# Rattus norvegicus Sec24b, SEC24 homolog B, COPII coat complex component [D3ZW15]

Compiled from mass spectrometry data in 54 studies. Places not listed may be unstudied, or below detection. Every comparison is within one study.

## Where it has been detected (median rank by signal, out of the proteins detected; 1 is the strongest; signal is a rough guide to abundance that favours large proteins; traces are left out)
• neurointermediate lobe of pituitary | #1300 of 7400 (2 studies, 1100 to 1600)
• biotube graft | #620 of 1600 (1 study)
• thymus | #1200 of 3800 (1 study)
• heart | #1500 of 4600 (5 studies, 430 to 2800)
• cortical neurons | #1600 of 4700 (1 study)
• lung | #2000 of 7600 (2 studies, 2000 to 2100)
• RCS cells | #1400 of 3400 (1 study)
• ovary | #1200 of 2400 (1 study)
• right atrium | #1900 of 5700 (1 study)
• NR8383 cells | #2000 of 6000 (1 study)
• primitive heart tube | #2200 of 7100 (1 study)
• cardiac fibroblasts | #1400 of 2800 (1 study)
• astrocytes | #1600 of 3700 (1 study)
• left atrium | #2000 of 5600 (1 study)
• heart primordium | #2400 of 7200 (1 study)
• INS-1 cells | #2200 of 5000 (1 study)
• testis | #2300 of 5600 (1 study)
• cardiomyocyte-neuron co-culture | #1600 of 2500 (1 study)
• cardiomyocytes | #2000 of 4200 (2 studies, 1600 to 2500)
• Sertoli cells | #2100 of 4400 (1 study)
• frontal cortex | #2400 of 5800 (2 studies, 1800 to 3000)
• right ventricle | #2300 of 5300 (1 study)
• prostate | #2000 of 3900 (1 study)
• bone marrow mesenchymal stromal cells | #2800 of 7300 (1 study)
• left ventricle | #2500 of 5400 (1 study)
• cultured neuronal cells | #2700 of 6300 (1 study)
• R28 cells | #2200 of 4200 (1 study)
• hippocampus | #2800 of 6800 (4 studies, 2800 to 3100)
• liver | #2200 of 4100 (5 studies, 1200 to 3500)
• kidney | #3000 of 7300 (3 studies, 2600 to 3100)
• spermatids | #2400 of 4200 (1 study)
• PC12 cells | #2200 of 3700 (2 studies, 2200 to 2300)
• heart left ventricle | #2200 of 3400 (1 study)
• glomerulus | #3000 of 6200 (1 study)
• medial amygdala | #2700 of 4500 (1 study)
• nucleus accumbens | #3100 of 5900 (2 studies, 3000 to 3100)
• brain | #2500 of 3900 (3 studies, 2100 to 3600)
• spermatocytes | #2700 of 4300 (1 study)
• INS-1E cells | #4100 of 10000 (1 study)
• cerebral cortex | #2700 of 3900 (1 study)
• spinal cord | #3500 of 6700 (2 studies, 3100 to 4000)
• submandibular gland | #3000 of 4700 (1 study)
• trigeminal ganglion | #3300 of 4800 (1 study)
• kidney tubules | #3800 of 5900 (1 study)

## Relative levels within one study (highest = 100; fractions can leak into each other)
• lung 100, testis 93, kidney 75, skeletal muscle 37
• fractions of INS-1E cells: cytoplasm 100, nucleus 71, whole 51, membranes 21

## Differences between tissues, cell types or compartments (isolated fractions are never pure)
• cytoplasm vs total lysate — Rattus norvegicus INS-1E cells — 1.5x higher (n=3)
• membrane fraction vs total lysate — Rattus norvegicus INS-1E cells — 2.9x lower (n=3)

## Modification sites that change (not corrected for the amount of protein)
• S7 phosphorylation (D3ZW15): hyperosmotic stress vs untreated — differentiated rat L6 myotubes — 2.1x higher (n=3)